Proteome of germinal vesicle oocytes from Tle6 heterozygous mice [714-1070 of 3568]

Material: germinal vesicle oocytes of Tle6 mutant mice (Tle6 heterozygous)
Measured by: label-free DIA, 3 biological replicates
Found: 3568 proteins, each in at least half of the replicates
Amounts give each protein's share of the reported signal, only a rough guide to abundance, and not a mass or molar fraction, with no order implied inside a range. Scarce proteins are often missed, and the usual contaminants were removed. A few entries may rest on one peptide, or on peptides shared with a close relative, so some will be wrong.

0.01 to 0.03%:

| gene | protein |
| --- | --- |
| Aaas | Aladin |
| Acads | Short-chain specific acyl-CoA dehydrogenase, mitochondrial |
| Acot8 | Acyl-coenzyme A thioesterase 8 |
| Acsl4 | Long-chain-fatty-acid--CoA ligase 4 |
| Actn3 | Alpha-actinin-3 |
| Adk | Adenosine kinase |
| Adpgk | ADP-dependent glucokinase |
| Ahcyl2 | Putative adenosylhomocysteinase 3 |
| Alad | Delta-aminolevulinic acid dehydratase |
| Amacr | Alpha-methylacyl-CoA racemase |
| Anxa2 | Annexin A2 |
| Ap2m1 | AP-2 complex subunit mu |
| Apoe | Apolipoprotein E |
| Arih1 | E3 ubiquitin-protein ligase ARIH1 |
| Arl3 | ADP-ribosylation factor-like protein 3 |
| Armc10 | Armadillo repeat-containing protein 10 |
| Aspscr1 | Tether containing UBX domain for GLUT4 |
| Atg5 | Autophagy protein 5 |
| Atp1b3 | Sodium/potassium-transporting ATPase subunit beta-3 |
| Atp5if1 | ATPase inhibitor, mitochondrial |
| Atp6ap2 | Renin receptor |
| Atp6v1c1 | V-type proton ATPase subunit C 1 |
| Bag6 | Large proline-rich protein BAG6 |
| Blmh | Bleomycin hydrolase |
| Bmp15 | Bone morphogenetic protein 15 |
| Btrc | F-box/WD repeat-containing protein 1A |
| Bub3 | Mitotic checkpoint protein BUB3 |
| C3 | Complement C3 |
| Camk2g | Calcium/calmodulin-dependent protein kinase type II subunit gamma |
| Caprin2 | Caprin-2 |
| Cgn | Cingulin |
| Chchd6 | MICOS complex subunit Mic25 |
| Ciao2b | Cytosolic iron-sulfur assembly component 2B |
| Ckap5 | Cytoskeleton-associated protein 5 |
| Clic4 | Chloride intracellular channel protein 4 |
| Clybl | Citramalyl-CoA lyase, mitochondrial |
| Cmpk1 | UMP-CMP kinase |
| Cnn3 | Calponin-3 |
| Cnot1 | CCR4-NOT transcription complex subunit 1 |
| Coasy | Bifunctional coenzyme A synthase |
| Cope | Coatomer subunit epsilon |
| Cops3 | COP9 signalosome complex subunit 3 |
| Copz1 | Coatomer subunit zeta-1 |
| Cox5b | Cytochrome c oxidase subunit 5B, mitochondrial |
| Cpa1 | Carboxypeptidase A1 |
| Crym | Ketimine reductase mu-crystallin |
| Csad | Cysteine sulfinic acid decarboxylase |
| Ctps2 | CTP synthase 2 |
| Dars1 | Aspartate--tRNA ligase, cytoplasmic |
| Dctn2 | Dynactin subunit 2 |
| Ddt | D-dopachrome decarboxylase |
| Ddx1 | ATP-dependent RNA helicase DDX1 |
| Ddx39b | Spliceosome RNA helicase Ddx39b |
| Dhrs1 | Dehydrogenase/reductase SDR family member 1 |
| Diaph1 | Protein diaphanous homolog 1 |
| Dnajc3 | DnaJ homolog subfamily C member 3 |
| Dop1b | Protein DOP1B |
| Dsp | Desmoplakin |
| Dtx2 | Probable E3 ubiquitin-protein ligase DTX2 |
| Echdc3 | Enoyl-CoA hydratase domain-containing protein 3, mitochondrial |
| Echs1 | Enoyl-CoA hydratase, mitochondrial |
| Eif3l | Eukaryotic translation initiation factor 3 subunit L |
| Eif4h | Eukaryotic translation initiation factor 4H |
| Eif5 | Eukaryotic translation initiation factor 5 |
| Erlin2 | Erlin-2 |
| Ero1b | ERO1-like protein beta |
| Ezhip | EZH inhibitory protein |
| Fam162a | Protein FAM162A |
| Fam3c | Protein FAM3C |
| Fbxo7 | F-box only protein 7 |
| Fdft1 | Squalene synthase |
| Fip1l1 | Pre-mRNA 3'-end-processing factor FIP1 |
| Fubp1 | Far upstream element-binding protein 1 |
| Glud1 | Glutamate dehydrogenase 1, mitochondrial |
| Gnai3 | Guanine nucleotide-binding protein G(i) subunit alpha-3 |
| Gnas | Guanine nucleotide-binding protein G(s) subunit alpha isoforms short |
| Gsr | Glutathione reductase, mitochondrial |
| Gsto1 | Glutathione S-transferase omega-1 |
| Gys1 | Glycogen [starch] synthase, muscle |
| Hat1 | Histone acetyltransferase type B catalytic subunit |
| Hdac6 | Protein deacetylase HDAC6 |
| Higd1a | HIG1 domain family member 1A, mitochondrial |
| Hnrnpf | Heterogeneous nuclear ribonucleoprotein F |
| Hook1 | Protein Hook homolog 1 |
| Hpcal1 | Hippocalcin-like protein 1 |
| Hsdl2 | Hydroxysteroid dehydrogenase-like protein 2 |
| Htra2 | Serine protease HTRA2, mitochondrial |
| Idh3g | Isocitrate dehydrogenase [NAD] subunit gamma 1, mitochondrial |
| Igf2bp3 | Insulin-like growth factor 2 mRNA-binding protein 3 |
| Igsf8 | Immunoglobulin superfamily member 8 |
| Impdh2 | Inosine-5'-monophosphate dehydrogenase 2 |
| Ipo5 | Importin-5 |
| Iqgap1 | Ras GTPase-activating-like protein IQGAP1 |
| Isoc1 | Isochorismatase domain-containing protein 1 |
| Ist1 | IST1 homolog |
| Itga6 | Integrin alpha-6 |
| Jup | Junction plakoglobin |
| Kdm2b | Lysine-specific demethylase 2B |
| Khdc1b | KH homology domain-containing protein 1B |
| Ktn1 | Kinectin |
| Lamtor1 | Ragulator complex protein LAMTOR1 |
| Letm1 | Mitochondrial proton/calcium exchanger protein |
| Lrpap1 | Alpha-2-macroglobulin receptor-associated protein |
| Lsm2 | U6 snRNA-associated Sm-like protein LSm2 |
| Lsm4 | U6 snRNA-associated Sm-like protein LSm4 |
| Lypla1 | Acyl-protein thioesterase 1 |
| Manf | Mesencephalic astrocyte-derived neurotrophic factor |
| Map2k4 | Dual specificity mitogen-activated protein kinase kinase 4 |
| Mapk3 | Mitogen-activated protein kinase 3 |
| Mapre1 | Microtubule-associated protein RP/EB family member 1 |
| Me2 | NAD-dependent malic enzyme, mitochondrial |
| Micu1 | Calcium uptake protein 1, mitochondrial |
| Micu2 | Calcium uptake protein 2, mitochondrial |
| Mms19 | MMS19 nucleotide excision repair protein homolog |
| Mob4 | MOB-like protein phocein |
| Mtap | S-methyl-5'-thioadenosine phosphorylase |
| Mtch1 | Mitochondrial carrier homolog 1 |
| Mthfd1l | Monofunctional C1-tetrahydrofolate synthase, mitochondrial |
| Myl6 | Myosin light polypeptide 6 |
| Myo18a | Unconventional myosin-XVIIIa |
| Naa16 | N-alpha-acetyltransferase 16, NatA auxiliary subunit |
| Naa35 | N-alpha-acetyltransferase 35, NatC auxiliary subunit |
| Naa50 | N-alpha-acetyltransferase 50 |
| Naalad2 | N-acetylated-alpha-linked acidic dipeptidase 2 |
| Nadk2 | NAD kinase 2, mitochondrial |
| Nceh1 | Neutral cholesterol ester hydrolase 1 |
| Nck1 | SH2/SH3 adapter protein Nck1 |
| Ndufb10 | NADH dehydrogenase [ubiquinone] 1 beta subcomplex subunit 10 |
| Ndufs3 | NADH dehydrogenase [ubiquinone] iron-sulfur protein 3, mitochondrial |
| Nherf1 | Na(+)/H(+) exchange regulatory cofactor NHE-RF1 |
| Nif3l1 | NIF3-like protein 1 |
| Nlrp4a | NACHT, LRR and PYD domains-containing protein 4A |
| Nlrp9a | NACHT, LRR and PYD domains-containing protein 9A |
| Nme2 | Nucleoside diphosphate kinase B |
| Nono | Non-POU domain-containing octamer-binding protein |
| Npepps | Puromycin-sensitive aminopeptidase |
| Nrdc | Nardilysin |
| Oat | Ornithine aminotransferase, mitochondrial |
| Ola1 | Obg-like ATPase 1 |
| Os9 | Protein OS-9 |
| Osbp | Oxysterol-binding protein 1 |
| Osbpl8 | Oxysterol-binding protein-related protein 8 |
| Ostf1 | Osteoclast-stimulating factor 1 |
| Pa2g4 | Proliferation-associated protein 2G4 |
| Paip2b | Polyadenylate-binding protein-interacting protein 2B |
| Pak1 | Serine/threonine-protein kinase PAK 1 |
| Pam16 | Mitochondrial import inner membrane translocase subunit TIM16 |
| Pbdc1 | Protein PBDC1 |
| Pcbd1 | Pterin-4-alpha-carbinolamine dehydratase |
| Pcbd2 | Pterin-4-alpha-carbinolamine dehydratase 2 |
| Pdpk1 | 3-phosphoinositide-dependent protein kinase 1 |
| Pfdn1 | Prefoldin subunit 1 |
| Pfdn6 | Prefoldin subunit 6 |
| Pgam1 | Phosphoglycerate mutase 1 |
| Pgd | 6-phosphogluconate dehydrogenase, decarboxylating |
| Pgm1 | Phosphoglucomutase-1 |
| Pgm2l1 | Glucose 1,6-bisphosphate synthase |
| Pisd | Phosphatidylserine decarboxylase proenzyme, mitochondrial |
| Plch1 | 1-phosphatidylinositol 4,5-bisphosphate phosphodiesterase eta-1 |
| Plk1 | Serine/threonine-protein kinase PLK1 |
| Plxnb2 | Plexin-B2 |
| Por | NADPH--cytochrome P450 reductase |
| Ppm1b | Protein phosphatase 1B |
| Ppme1 | Protein phosphatase methylesterase 1 |
| Ppp4c | Serine/threonine-protein phosphatase 4 catalytic subunit |
| Prune1 | Exopolyphosphatase PRUNE1 |
| Psma2 | Proteasome subunit alpha type-2 |
| Psma3 | Proteasome subunit alpha type-3 |
| Psmb2 | Proteasome subunit beta type-2 |
| Psmb3 | Proteasome subunit beta type-3 |
| Psmb4 | Proteasome subunit beta type-4 |
| Psmc1 | 26S proteasome regulatory subunit 4 |
| Psmc4 | 26S proteasome regulatory subunit 6B |
| Psmd11 | 26S proteasome non-ATPase regulatory subunit 11 |
| Psmd13 | 26S proteasome non-ATPase regulatory subunit 13 |
| Psmd3 | 26S proteasome non-ATPase regulatory subunit 3 |
| Psmd6 | 26S proteasome non-ATPase regulatory subunit 6 |
| Psmd7 | 26S proteasome non-ATPase regulatory subunit 7 |
| Ptpn11 | Tyrosine-protein phosphatase non-receptor type 11 |
| Ptpn23 | Tyrosine-protein phosphatase non-receptor type 23 |
| Rab3d | Ras-related protein Rab-3D |
| Rac1 | Ras-related C3 botulinum toxin substrate 1 |
| Rangap1 | Ran GTPase-activating protein 1 |
| Rap1gds1 | Rap1 GTPase-GDP dissociation stimulator 1 |
| Rap2b | Ras-related protein Rap-2b |
| Rbbp4 | Histone-binding protein RBBP4 |
| Rpl10a | Large ribosomal subunit protein uL1 |
| Rpl17 | Large ribosomal subunit protein uL22 |
| Rpl18a | Large ribosomal subunit protein eL20 |
| Rpl27 | Large ribosomal subunit protein eL27 |
| Rpl29 | Large ribosomal subunit protein eL29 |
| Rpl30 | Large ribosomal subunit protein eL30 |
| Rpl34 | Large ribosomal subunit protein eL34 |
| Rps19 | Small ribosomal subunit protein eS19 |
| Rps24 | Small ribosomal subunit protein eS24 |
| Rtn4 | Reticulon-4 |
| Sar1b | Small COPII coat GTPase SAR1B |
| Sars1 | Serine--tRNA ligase, cytoplasmic |
| Sart3 | Spliceosome associated factor 3, U4/U6 recycling protein |
| Sdhb | Succinate dehydrogenase [ubiquinone] iron-sulfur subunit, mitochondrial |
| Sec31a | Protein transport protein Sec31A |
| Sec61a1 | Protein transport protein Sec61 subunit alpha isoform 1 |
| Sec61a2 | Protein transport protein Sec61 subunit alpha isoform 2 |
| Serinc5 | Serine incorporator 5 |
| Sh3bgrl3 | SH3 domain-binding glutamic acid-rich-like protein 3 |
| Slc12a9 | Solute carrier family 12 member 9 |
| Slc25a1 | Tricarboxylate transport protein, mitochondrial |
| Slc30a3 | Probable proton-coupled zinc antiporter SLC30A3 |
| Slc45a3 | Solute carrier family 45 member 3 |
| Sms | Spermine synthase |
| Snx9 | Sorting nexin-9 |
| Spast | Spastin |
| Spr | Sepiapterin reductase |
| Srrm2 | Serine/arginine repetitive matrix protein 2 |
| Srsf1 | Serine/arginine-rich splicing factor 1 |
| Srsf2 | Serine/arginine-rich splicing factor 2 |
| Strap | Serine-threonine kinase receptor-associated protein |
| Stub1 | E3 ubiquitin-protein ligase CHIP |
| Stx12 | Syntaxin-12 |
| Stx17 | Syntaxin-17 |
| Supt16h | FACT complex subunit SPT16 |
| Surf4 | Surfeit locus protein 4 |
| Tacc2 | Transforming acidic coiled-coil-containing protein 2 |
| Tars1 | Threonine--tRNA ligase 1, cytoplasmic |
| Tigar | Fructose-2,6-bisphosphatase TIGAR |
| Timm44 | Mitochondrial import inner membrane translocase subunit TIM44 |
| Tjp1 | Tight junction protein 1 |
| Tmem168 | Transmembrane protein 168 |
| Tomm22 | Mitochondrial import receptor subunit TOM22 homolog |
| Tpmt | Thiopurine S-methyltransferase |
| Tpp2 | Tripeptidyl-peptidase 2 |
| Trap1 | Heat shock protein 75 kDa, mitochondrial |
| Trim28 | Transcription intermediary factor 1-beta |
| Ttc9c | Tetratricopeptide repeat protein 9C |
| Tusc3 | Dolichyl-diphosphooligosaccharide--protein glycosyltransferase subunit TUSC3 |
| Txndc17 | Thioredoxin domain-containing protein 17 |
| Ube2l3 | Ubiquitin-conjugating enzyme E2 L3 |
| Ubfd1 | Ubiquitin domain-containing protein UBFD1 |
| Ubxn1 | UBX domain-containing protein 1 |
| Ubxn4 | UBX domain-containing protein 4 |
| Uqcrc1 | Cytochrome b-c1 complex subunit 1, mitochondrial |
| Uqcrfs1 | Cytochrome b-c1 complex subunit Rieske, mitochondrial |
| Vapb | Vesicle-associated membrane protein-associated protein B |
| Vcl | Vinculin |
| Vma12 | Vacuolar ATPase assembly protein VMA12 |
| Vma21 | Vacuolar ATPase assembly integral membrane protein Vma21 |
| Vps29 | Vacuolar protein sorting-associated protein 29 |
| Vtn | Vitronectin |
| Wasl | Actin nucleation-promoting factor WASL |
| Wdr12 | Ribosome biogenesis protein WDR12 |
| Wdr37 | WD repeat-containing protein 37 |
| Wdr5 | WD repeat-containing protein 5 |
| Wipi2 | WD repeat domain phosphoinositide-interacting protein 2 |
| Xpo1 | Exportin-1 |
| Xpo7 | Exportin-7 |
| Xrcc5 | X-ray repair cross-complementing protein 5 |
| Xrcc6 | X-ray repair cross-complementing protein 6 |

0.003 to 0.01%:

| symbol | name |
| --- | --- |
| Acyp1 | Acylphosphatase-1 |
| Agtrap | Type-1 angiotensin II receptor-associated protein |
| Ap2a1 | AP-2 complex subunit alpha-1 |
| Arpc1b | Actin-related protein 2/3 complex subunit 1B |
| Asz1 | Ankyrin repeat, SAM and basic leucine zipper domain-containing protein 1 |
| Atic | Bifunctional purine biosynthesis protein ATIC |
| Atp6v0a1 | V-type proton ATPase 116 kDa subunit a 1 |
| Bscl2 | Seipin |
| Camsap3 | Calmodulin-regulated spectrin-associated protein 3 |
| Cars1 | Cysteine--tRNA ligase, cytoplasmic |
| Cd55 | Complement decay-accelerating factor, GPI-anchored |
| Chmp2a | Charged multivesicular body protein 2a |
| Coro1b | Coronin-1B |
| Csde1 | Cold shock domain-containing protein E1 |
| Ctsd | Cathepsin D |
| Cttn | Src substrate cortactin |
| Cyc1 | Cytochrome c1, heme protein, mitochondrial |
| Dcaf11 | DDB1- and CUL4-associated factor 11 |
| Ddx4 | ATP-dependent RNA helicase DDX4 |
| Dhfr | Dihydrofolate reductase |
| Dnaja1 | DnaJ homolog subfamily A member 1 |
| Dnpep | Aspartyl aminopeptidase |
| Dync1li1 | Cytoplasmic dynein 1 light intermediate chain 1 |
| Eif3b | Eukaryotic translation initiation factor 3 subunit B |
| Eif3h | Eukaryotic translation initiation factor 3 subunit H |
| Eif3i | Eukaryotic translation initiation factor 3 subunit I |
| Eif3k | Eukaryotic translation initiation factor 3 subunit K |
| Eif3m | Eukaryotic translation initiation factor 3 subunit M |
| Epb41l2 | Band 4.1-like protein 2 |
| Eps8 | Epidermal growth factor receptor kinase substrate 8 |
| Esyt1 | Extended synaptotagmin-1 |
| Fkbp3 | Peptidyl-prolyl cis-trans isomerase FKBP3 |
| Fkbp8 | Peptidyl-prolyl cis-trans isomerase FKBP8 |
| Gcat | 2-amino-3-ketobutyrate coenzyme A ligase, mitochondrial |
| Gnrh1 | Progonadoliberin-1 |
| H1.8 | Histone H1.8 |
| Hnrnpab | Heterogeneous nuclear ribonucleoprotein A/B |
| Hnrnpm | Heterogeneous nuclear ribonucleoprotein M |
| Huwe1 | E3 ubiquitin-protein ligase HUWE1 |
| Kit | Mast/stem cell growth factor receptor Kit |
| Lman2 | Vesicular integral-membrane protein VIP36 |
| Lmna | Prelamin-A/C |
| Lpcat1 | Lysophosphatidylcholine acyltransferase 1 |
| Lrrc59 | Leucine-rich repeat-containing protein 59 |
| Lsm1 | U6 snRNA-associated Sm-like protein LSm1 |
| Mpst | 3-mercaptopyruvate sulfurtransferase |
| Mtx1 | Metaxin-1 |
| Ndufb4 | NADH dehydrogenase [ubiquinone] 1 beta subcomplex subunit 4 |
| Ndufb5 | NADH dehydrogenase [ubiquinone] 1 beta subcomplex subunit 5, mitochondrial |
| Nub1 | NEDD8 ultimate buster 1 |
| Nup93 | Nuclear pore complex protein Nup93 |
| Patl2 | Protein PAT1 homolog 2 |
| Pgls | 6-phosphogluconolactonase |
| Phgdh | D-3-phosphoglycerate dehydrogenase |
| Pi4k2a | Phosphatidylinositol 4-kinase type 2-alpha |
| Pld3 | 5'-3' exonuclease PLD3 |
| Ppp1cc | Serine/threonine-protein phosphatase PP1-gamma catalytic subunit |
| Prdx6 | Peroxiredoxin-6 |
| Psmc5 | 26S proteasome regulatory subunit 8 |
| Psmd1 | 26S proteasome non-ATPase regulatory subunit 1 |
| Psmd12 | 26S proteasome non-ATPase regulatory subunit 12 |
| Psmd14 | 26S proteasome non-ATPase regulatory subunit 14 |
| Ptpn18 | Tyrosine-protein phosphatase non-receptor type 18 |
| Rab18 | Ras-related protein Rab-18 |
| Rab4a | Ras-related protein Rab-4A |
| Rab5b | Ras-related protein Rab-5B |
| Rab9a | Ras-related protein Rab-9A |
| Rabggta | Geranylgeranyl transferase type-2 subunit alpha |
| Rcn2 | Reticulocalbin-2 |
| Rhot2 | Mitochondrial Rho GTPase 2 |
| Rnf141 | RING finger protein 141 |
| Rps17 | Small ribosomal subunit protein eS17 |
| Rps27l | Small ribosomal subunit protein eS27-like |
| Rps6ka1 | Ribosomal protein S6 kinase alpha-1 |
| Rps6ka3 | Ribosomal protein S6 kinase alpha-3 |
| Rtn3 | Reticulon-3 |
| Scp2 | Sterol carrier protein 2 |
| Sec13 | Protein SEC13 homolog |
| Septin2 | Septin-2 |
| Sfpq | Splicing factor, proline- and glutamine-rich |
| Slc16a1 | Monocarboxylate transporter 1 |
| Smc4 | Structural maintenance of chromosomes protein 4 |
| Sucla2 | Succinate--CoA ligase [ADP-forming] subunit beta, mitochondrial |
| Syngr3 | Synaptogyrin-3 |
| Tardbp | TAR DNA-binding protein 43 |
| Tax1bp1 | Tax1-binding protein 1 homolog |
| Tenm4 | Teneurin-4 |
| Tfrc | Transferrin receptor protein 1 |
| Tmed10 | Transmembrane emp24 domain-containing protein 10 |
| Tsn | Translin |
| Twf1 | Twinfilin-1 |
| Tyms | Thymidylate synthase |
| Ubap2 | Ubiquitin-associated protein 2 |
| Ube2e1 | Ubiquitin-conjugating enzyme E2 E1 |
| Uchl3 | Ubiquitin carboxyl-terminal hydrolase isozyme L3 |
| Uggt1 | UDP-glucose:glycoprotein glucosyltransferase 1 |
| Uqcrb | Cytochrome b-c1 complex subunit 7 |
| Usp7 | Ubiquitin carboxyl-terminal hydrolase 7 |
| Vdac1 | Non-selective voltage-gated ion channel VDAC1 |
| Wdr82 | WD repeat-containing protein 82 |